# Cer 18:0;O2/22:2

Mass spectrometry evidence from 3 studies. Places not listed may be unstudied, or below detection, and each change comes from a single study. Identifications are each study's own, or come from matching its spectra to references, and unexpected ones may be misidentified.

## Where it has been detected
T3M4 cells (Homo sapiens)  1 study
liver (Mus musculus)  1 study
liver tumor (Mus musculus)  1 study

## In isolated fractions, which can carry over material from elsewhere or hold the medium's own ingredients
SH-SY5Y cells, endolysosomes (Homo sapiens)  1 study